**Rattus norvegicus Nudt18 (8-oxo-dGDP phosphatase NUDT18)**

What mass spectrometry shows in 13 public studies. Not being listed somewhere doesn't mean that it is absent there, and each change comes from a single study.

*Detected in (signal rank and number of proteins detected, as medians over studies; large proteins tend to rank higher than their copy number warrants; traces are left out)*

* spermatids [no. 1300 of 4200 (1 study)]
* spermatocytes [no. 1600 of 4300 (1 study)]
* testis [no. 2000 of 2900 (3 studies, 2000 to 2200)]
* spinal cord [no. 3400 of 6200 (3 studies, 2500 to 4300)]
* left ventricle [no. 3300 of 5400 (1 study)]
* heart [no. 3300 of 5500 (4 studies, 2600 to 3400)]
* right ventricle [no. 3600 of 5300 (1 study)]
* left atrium [no. 3900 of 5600 (1 study)]
* neurointermediate lobe of pituitary [no. 5300 of 7800 (1 study)]

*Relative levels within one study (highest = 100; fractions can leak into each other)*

* testis 100, skeletal muscle 19, lung 13